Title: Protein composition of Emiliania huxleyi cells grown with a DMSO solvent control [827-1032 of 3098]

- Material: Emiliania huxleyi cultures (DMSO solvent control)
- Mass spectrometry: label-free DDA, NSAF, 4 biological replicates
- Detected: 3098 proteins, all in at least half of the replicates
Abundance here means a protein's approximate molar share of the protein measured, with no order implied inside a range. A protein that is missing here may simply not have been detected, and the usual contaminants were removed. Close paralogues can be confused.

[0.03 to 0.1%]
gene name	name
A0A0D3ISI7	Uncharacterized protein
A0A0D3JGP6	Uncharacterized protein
A0A0D3KE59	Mitochondrial carrier protein
AP2M	Adaptor protein complex 2 subunit mu
CS2	Chorismate synthase
CYPA1	Peptidyl-prolyl cis-trans isomerase
EMIHUDRAFT_100004	O-methyltransferase
EMIHUDRAFT_101939	Thioredoxin-like fold domain-containing protein
EMIHUDRAFT_106968	indole-3-glycerol-phosphate synthase
EMIHUDRAFT_109630	Uncharacterized protein
EMIHUDRAFT_111354	DEK-C domain-containing protein
EMIHUDRAFT_111466	F-actin-capping protein subunit alpha
EMIHUDRAFT_113752	protochlorophyllide reductase
EMIHUDRAFT_124067	Tr-type G domain-containing protein
EMIHUDRAFT_198889	Uncharacterized protein
EMIHUDRAFT_199049	RNA helicase
EMIHUDRAFT_204003	Thioredoxin domain-containing protein
EMIHUDRAFT_204730	indole-3-glycerol-phosphate synthase
EMIHUDRAFT_204791	15-cis-phytoene synthase
EMIHUDRAFT_205311	Uncharacterized protein
EMIHUDRAFT_210280	RRM domain-containing protein
EMIHUDRAFT_212164	Pre-mRNA-processing factor 19
EMIHUDRAFT_216821	Signal recognition particle SRP54 subunit M-domain domain-containing protein
EMIHUDRAFT_225692	glutamate synthase (ferredoxin)
EMIHUDRAFT_232341	Uncharacterized protein
EMIHUDRAFT_232775	DnaJ, heat shock 40 kDa protein
EMIHUDRAFT_235206	Uncharacterized protein
EMIHUDRAFT_236897	aspartate kinase
EMIHUDRAFT_239558	Uncharacterized protein
EMIHUDRAFT_239770	Uncharacterized protein
EMIHUDRAFT_253874	AMP-dependent synthetase/ligase domain-containing protein
EMIHUDRAFT_256467	RuvB-like helicase
EMIHUDRAFT_257210	GB1/RHD3-type G domain-containing protein
EMIHUDRAFT_258285	Electron transfer flavo protein beta-subunit
EMIHUDRAFT_350324	Histone-binding protein RBBP4-like N-terminal domain-containing protein
EMIHUDRAFT_352637	ABM domain-containing protein
EMIHUDRAFT_357995	CRAL-TRIO domain-containing protein
EMIHUDRAFT_363132	Uncharacterized protein
EMIHUDRAFT_366146	Clp ATPase C-terminal domain-containing protein
EMIHUDRAFT_366908	S1 motif domain-containing protein
EMIHUDRAFT_366929	Uncharacterized protein
EMIHUDRAFT_367105	Uncharacterized protein
EMIHUDRAFT_373238	Peptide-methionine (R)-S-oxide reductase
EMIHUDRAFT_373503	Uncharacterized protein
EMIHUDRAFT_413893	RNA-binding protein 8A
EMIHUDRAFT_414417	N-acetyltransferase domain-containing protein
EMIHUDRAFT_417407	Ketopantoate reductase C-terminal domain-containing protein
EMIHUDRAFT_418804	Aminopeptidase
EMIHUDRAFT_420487	ShKT domain-containing protein
EMIHUDRAFT_420966	eRF1/Pelota-like N-terminal domain-containing protein
EMIHUDRAFT_421007	Nascent polypeptide-associated complex subunit alpha-like UBA domain-containing protein
EMIHUDRAFT_421023	DNA damage-binding protein 1
EMIHUDRAFT_422781	Uncharacterized protein
EMIHUDRAFT_423002	Uncharacterized protein
EMIHUDRAFT_423492	Glycolipid transfer protein domain-containing protein
EMIHUDRAFT_425512	CCT-beta
EMIHUDRAFT_425718	T-complex protein 1 subunit epsilon
EMIHUDRAFT_425817	Peptidylprolyl isomerase
EMIHUDRAFT_426730	Glutamine amidotransferase domain-containing protein
EMIHUDRAFT_429767	Branched-chain amino acid aminotransferase
EMIHUDRAFT_430738	thermospermine synthase
EMIHUDRAFT_431858	SAM domain-containing protein
EMIHUDRAFT_431974	Hsp90 chaperone protein kinase-targeting subunit
EMIHUDRAFT_432334	Alpha subunit of phenylalanyl-tRNA synthetase
EMIHUDRAFT_432610	Uncharacterized protein
EMIHUDRAFT_432765	CS domain-containing protein
EMIHUDRAFT_433056	Uncharacterized protein
EMIHUDRAFT_433371	Uncharacterized protein
EMIHUDRAFT_433378	T-complex protein 1 subunit zeta
EMIHUDRAFT_433714	Uncharacterized protein
EMIHUDRAFT_434425	N-acetyl-gamma-glutamyl-phosphate reductase
EMIHUDRAFT_434522	Uncharacterized protein
EMIHUDRAFT_435194	V-SNARE coiled-coil homology domain-containing protein
EMIHUDRAFT_435303	Uncharacterized protein
EMIHUDRAFT_435371	Uncharacterized protein
EMIHUDRAFT_436330	orotate phosphoribosyltransferase
EMIHUDRAFT_436915	ATP-dependent Clp protease proteolytic subunit
EMIHUDRAFT_437779	Thioredoxin domain-containing protein
EMIHUDRAFT_438175	Eukaryotic translation initiation factor 3 subunit I
EMIHUDRAFT_438194	Rab GDP dissociation inhibitor
EMIHUDRAFT_438693	GrpE protein homolog
EMIHUDRAFT_438982	Uncharacterized protein
EMIHUDRAFT_439509	PCI domain-containing protein
EMIHUDRAFT_440609	Asparagine--tRNA ligase
EMIHUDRAFT_440918	DUF2470 domain-containing protein
EMIHUDRAFT_441105	Putative stomatin-like protein
EMIHUDRAFT_441219	Bromo domain-containing protein
EMIHUDRAFT_441326	SHOCT domain-containing protein
EMIHUDRAFT_441394	Carboxymuconolactone decarboxylase-like domain-containing protein
EMIHUDRAFT_441720	Choline dehydrogenase
EMIHUDRAFT_444583	Uncharacterized protein
EMIHUDRAFT_445002	Clathrin light chain
EMIHUDRAFT_445645	DJ-1/PfpI domain-containing protein
EMIHUDRAFT_447603	Uncharacterized protein
EMIHUDRAFT_448179	DUF1995 domain-containing protein
EMIHUDRAFT_449552	Helicase ATP-binding domain-containing protein
EMIHUDRAFT_450168	Cyclic nucleotide-binding domain-containing protein
EMIHUDRAFT_450639	Phosphoribosylformylglycinamidine cyclo-ligase
EMIHUDRAFT_450707	GH16 domain-containing protein
EMIHUDRAFT_451133	Acetyl-coenzyme A synthetase
EMIHUDRAFT_452643	Tr-type G domain-containing protein
EMIHUDRAFT_452838	DUF952 domain-containing protein
EMIHUDRAFT_454835	Glycyl-tRNA synthetase
EMIHUDRAFT_454849	Peptidyl-prolyl cis-trans isomerase
EMIHUDRAFT_456079	Protein CreA
EMIHUDRAFT_457120	Zeaxanthin epoxidase
EMIHUDRAFT_457790	Uncharacterized protein
EMIHUDRAFT_460221	Uncharacterized protein
EMIHUDRAFT_460492	Uncharacterized protein
EMIHUDRAFT_460804	TOG domain-containing protein
EMIHUDRAFT_460946	Amino acid transporter transmembrane domain-containing protein
EMIHUDRAFT_461051	Uncharacterized protein
EMIHUDRAFT_462610	Feruloyl esterase
EMIHUDRAFT_463509	Uncharacterized protein
EMIHUDRAFT_464280	NAD(P)+ transhydrogenase/PNT
EMIHUDRAFT_464287	Uncharacterized protein
EMIHUDRAFT_464773	Uncharacterized protein
EMIHUDRAFT_465241	AMP-dependent synthetase/ligase domain-containing protein
EMIHUDRAFT_465488	Lysine 2,3-aminomutase
EMIHUDRAFT_46707	Rubredoxin-like domain-containing protein
EMIHUDRAFT_470246	Heat shock protein 70
EMIHUDRAFT_471409	Uncharacterized protein
EMIHUDRAFT_58819	RNA-binding protein
EMIHUDRAFT_65105	Uncharacterized protein
EMIHUDRAFT_71137	AAA+ ATPase domain-containing protein
EMIHUDRAFT_71205	PPIase cyclophilin-type domain-containing protein
EMIHUDRAFT_76803	NADP-dependent oxidoreductase domain-containing protein
EMIHUDRAFT_78432	Uncharacterized protein
EMIHUDRAFT_98444	Uncharacterized protein
FKB-3	Peptidylprolyl isomerase
ICL1	Isocitrate lyase
Lhcf45_2	Light harvesting protein
Lhcf58	Light harvesting protein
NCKX2	Na+/Ca2+-K+ exchanger
OCT1	Ornithine carbamoyltransferase
rpl33	Large ribosomal subunit protein bL33c
rpoA	DNA-directed RNA polymerase subunit alpha
UROD2	Uroporphyrinogen decarboxylase

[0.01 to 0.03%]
gene name	name
16PFK1	Pyrophosphate-dependent fructose-1,6-bisphosphatase
A0A0D3I0Y4	Uncharacterized protein
A0A0D3I8X0	ABC transporter domain-containing protein
DXPR1	1-deoxy-D-xylulose 5-phosphate reductoisomerase
EMIHUDRAFT_103684	Uncharacterized protein
EMIHUDRAFT_105039	Tetratricopeptide repeat protein
EMIHUDRAFT_108015	Uncharacterized protein
EMIHUDRAFT_108586	3-keto-5-aminohexanoate cleavage enzyme
EMIHUDRAFT_124902	Uncharacterized protein
EMIHUDRAFT_200137	Bicarbonate transporter-like transmembrane domain-containing protein
EMIHUDRAFT_206643	Peptidylprolyl isomerase
EMIHUDRAFT_209406	Uncharacterized protein
EMIHUDRAFT_215471	U6 snRNA-associated Sm-like protein LSm8
EMIHUDRAFT_224002	Cystathionine gamma-synthase
EMIHUDRAFT_224172	Uncharacterized protein
EMIHUDRAFT_229897	Uncharacterized protein
EMIHUDRAFT_233271	Pre-mRNA-splicing factor SPF27
EMIHUDRAFT_237054	J domain-containing protein
EMIHUDRAFT_239062	Putative hydroxyacyl-coenzyme A dehydrogenase/3-ketoacyl-coenzyme A thiolase/enoyl-coenzyme A hydratase alpha subunit
EMIHUDRAFT_245960	Myb-like domain-containing protein
EMIHUDRAFT_249675	Tubulin/FtsZ GTPase domain-containing protein
EMIHUDRAFT_250847	Ketoreductase domain-containing protein
EMIHUDRAFT_258858	Threonine-tRNA ligase
EMIHUDRAFT_308169	Uncharacterized protein
EMIHUDRAFT_352743	Eukaryotic translation initiation factor 3 subunit H
EMIHUDRAFT_365117	Peptidyl-prolyl cis-trans isomerase
EMIHUDRAFT_374385	Uncharacterized protein
EMIHUDRAFT_414165	Uncharacterized protein
EMIHUDRAFT_423339	Uncharacterized protein
EMIHUDRAFT_423756	Uncharacterized protein
EMIHUDRAFT_423950	Dihydroxy-acid dehydratase
EMIHUDRAFT_426881	UTP--glucose-1-phosphate uridylyltransferase
EMIHUDRAFT_431101	CTP synthase
EMIHUDRAFT_432509	Thioredoxin
EMIHUDRAFT_432527	Uncharacterized protein
EMIHUDRAFT_432719	Uncharacterized protein
EMIHUDRAFT_432785	Sugar phosphate transporter domain-containing protein
EMIHUDRAFT_434191	Uncharacterized protein
EMIHUDRAFT_436571	CSD domain-containing protein
EMIHUDRAFT_436621	PPM-type phosphatase domain-containing protein
EMIHUDRAFT_437125	Retinol dehydrogenase
EMIHUDRAFT_439789	PHD finger-like domain-containing protein 5A
EMIHUDRAFT_441425	ubiquitinyl hydrolase 1
EMIHUDRAFT_441505	Bromo domain-containing protein
EMIHUDRAFT_442325	STI1 domain-containing protein
EMIHUDRAFT_445990	Uncharacterized protein
EMIHUDRAFT_446652	Peptidase C1A papain C-terminal domain-containing protein
EMIHUDRAFT_450770	NADH dehydrogenase iron-sulfur protein 3, mitochodrial
EMIHUDRAFT_452477	Uncharacterized protein
EMIHUDRAFT_453367	Photosystem II Psb31 protein domain-containing protein
EMIHUDRAFT_453643	Uncharacterized protein
EMIHUDRAFT_454560	Putative threonine/serine dehydratase
EMIHUDRAFT_455270	Uncharacterized protein
EMIHUDRAFT_459409	Uncharacterized protein
EMIHUDRAFT_462391	Sugar phosphate transporter domain-containing protein
EMIHUDRAFT_462701	GrpE protein homolog
EMIHUDRAFT_463777	Uncharacterized protein
EMIHUDRAFT_46489	Peptidylprolyl isomerase
EMIHUDRAFT_468689	3-isopropylmalate dehydrogenase
EMIHUDRAFT_469356	RRM domain-containing protein
EMIHUDRAFT_65073	Uncharacterized protein
EMIHUDRAFT_65723	Alanine--tRNA ligase
EMIHUDRAFT_73141	Uncharacterized protein
EMIHUDRAFT_76734	40S ribosomal protein S21
FKB-4	Peptidylprolyl isomerase
Rab2-1	Rab2, rab family GTPase
UROD3	Uroporphyrinogen decarboxylase
VDE	Violaxanthin de-epoxidase